Ama – Protein amalgam, Drosophila melanogaster

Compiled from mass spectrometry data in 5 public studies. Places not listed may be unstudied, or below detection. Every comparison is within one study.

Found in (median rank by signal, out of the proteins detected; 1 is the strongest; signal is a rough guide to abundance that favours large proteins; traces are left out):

* prepupa — no. 2100 of 6900 (1 study)
* head — no. 2500 of 5800 (2 studies, 2100 to 3000)

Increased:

* Drosophila S2R+ cells; Fl(2)d knockdown vs lacZ control knockdown: 2.1x (n=4)

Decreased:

* fat body of third instar Drosophila melanogaster larvae; POLγ exonuclease-deficient mtDNA mutator vs tamas wild-type control: 3.7x (n=4)
* whole third instar Drosophila melanogaster larvae; heterozygous dilp1 mutation vs mtDNA mutator alone: 3.9x (n=4)